== Gtpbp6 Putative GTP-binding protein 6 in Mus musculus [Q3U6U5] ==

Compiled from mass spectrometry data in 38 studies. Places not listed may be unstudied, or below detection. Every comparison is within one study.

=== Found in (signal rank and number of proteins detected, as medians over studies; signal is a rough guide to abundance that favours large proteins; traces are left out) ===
mIMCD3 cells  rank 2100 of 5400 (1 study)
left atrium  rank 2200 of 5500 (1 study)
MIN6 cells  rank 3200 of 8300 (1 study)
GT1-7 cells  rank 2300 of 3700 (1 study)
right ventricle  rank 2700 of 5100 (1 study)
fibroblasts  rank 2800 of 4800 (1 study)
embryonic fibroblasts  rank 4000 of 8300 (2 studies, 2300 to 5700)
left ventricle  rank 3100 of 5100 (2 studies, 3000 to 3300)
mini-oocytes  rank 3500 of 6000 (1 study)
embryonic stem cells  rank 3600 of 6200 (2 studies, 2400 to 4800)
hepatoma cells  rank 4300 of 8600 (1 study)
hepatocytes  rank 4300 of 7700 (2 studies)
liver  rank 4800 of 8700 (4 studies, 2400 to 5300)
kidney  rank 5500 of 11000 (1 study)
pancreatic cancer cells  rank 4600 of 7100 (1 study)
podocytes  rank 4800 of 7400 (1 study)
NIH-3T3 cells  rank 4800 of 6800 (1 study)
IMG microglial cells  rank 5200 of 8300 (1 study)
brain  rank 7100 of 11000 (1 study)

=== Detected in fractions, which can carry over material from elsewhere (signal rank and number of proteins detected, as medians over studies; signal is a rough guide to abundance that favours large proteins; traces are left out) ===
heart, mitochondria  rank 880 of 3000 (1 study)
bone marrow, membranes  rank 2000 of 8900 (1 study)

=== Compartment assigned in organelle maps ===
mitochondrion  E14TG2a cells

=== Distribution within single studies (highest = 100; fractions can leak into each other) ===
liver 100, kidney 86, brain 44
fractions of 4T1 cells: blebbisomes 100, 2800 g pellet 24, motile vesicles 20, large extracellular vesicles 13

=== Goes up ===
primary B cells from mouse lymph nodes | activated vs naive | 2.5× (n=3)
B cells purified from lymph nodes of adult C57BL/6 mice | anti-CD40 + IL-4 (40 h) vs naive | 1.5× (n=3)
B cells purified from lymph nodes of adult C57BL/6 mice | anti-IgM + anti-CD40 (40 h) vs naive | 2.4× (n=3)
B cells purified from lymph nodes of adult C57BL/6 mice | anti-IgM + anti-CD40 + IL-4 (40 h) vs naive | 3.6× (n=3)
B cells purified from lymph nodes of adult C57BL/6 mice | anti-IgM + IL-4 (40 h) vs naive | 4.5× (n=3)
primary CD4+ T cells from mice transduced with an empty vector | CD3/CD28 activation for 24 h vs non-stimulated, empty vector | 1.6× (n=4)
primary CD4+ T cells from mice transduced with an empty vector | CD3/CD28 activation for 48 h vs non-stimulated, empty vector | 1.7× (n=4)
mouse embryonic fibroblasts and early iPSC colonies during reprogramming with Yamanaka factors | CYLD-deficient vs wild-type, day 4 of reprogramming | 1.6× (n=3)
mouse embryonic stem cells (E14TG2a) differentiated towards epiblast-like cells | 72 h of epiblast-like cell induction vs untreated | 1.9× (n=4)
46C mouse embryonic stem cells | 2i + LIF medium vs serum + LIF medium | 1.6× (n=2)
ultrapure mitochondria isolated from hearts of 11-week-old mice | Ssbp1 knockout vs control | 2× (n=5)
ultrapure mitochondria isolated from hearts of 17-week-old mice | Ssbp1 knockout vs control | 2.4× (n=5)
liver of mice | liver-specific Lonp1 knockout vs wild type | 5.5× (n=3)
oocyte-like cells (mini-oocytes) induced in culture from mouse embryonic stem cells vs fully grown oocytes collected from ovaries of mice | 4F mini-oocytes (day 21) vs in vivo fully grown oocytes | 3.2× (n=3)
oocyte-like cells (mini-oocytes) induced in culture from mouse embryonic stem cells vs fully grown oocytes collected from ovaries of mice | 8F mini-oocytes (day 21) vs in vivo fully grown oocytes | 2.4× (n=3)
subcutaneous white adipose tissue of male C57BL/6J mice | cold (5 °C) vs thermoneutral (30 °C), 3 weeks | 1.7× (n=5)

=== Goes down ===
brown adipose tissue of adult mice | germline Ucp1 knockout vs wild type | 1.4× (n=8)
in vitro activated cytotoxic T lymphocytes from mouse, maintained in IL-2 | Usp30 knockout vs wild type, IL-2 maintained | quantified only in WT IL-2 (n=4)
livers of adult female mice after 24 h fasting | hepatocyte Tsc1 knockout vs wild type | 1.3× (n=4)
mouse MBEC4 brain microvascular endothelial cells | GCN2iB vs DMSO, in normal arginine medium | 1.7× (n=3)

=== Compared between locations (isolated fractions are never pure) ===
Mus musculus | kidney vs brain | 1.9× higher (n=2)
heart tissue of mice | left atrium vs left ventricle | 1.9× higher (n=3)
Mus musculus | liver vs brain | 2.3× higher (n=2)